## GNAO1 (Uncharacterized protein), Cavia porcellus

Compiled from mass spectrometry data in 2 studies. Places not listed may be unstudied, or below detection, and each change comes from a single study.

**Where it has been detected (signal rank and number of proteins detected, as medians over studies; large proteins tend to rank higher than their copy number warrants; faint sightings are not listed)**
- choroid [#770 of 6700 (1 study)]
- sclera [#1800 of 6100 (1 study)]
- retina [#3300 of 6600 (1 study)]

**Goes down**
- aortic constriction plus isoproterenol heart failure vs sham control — left ventricle free wall of guinea pig hearts — 1.5× (n=4)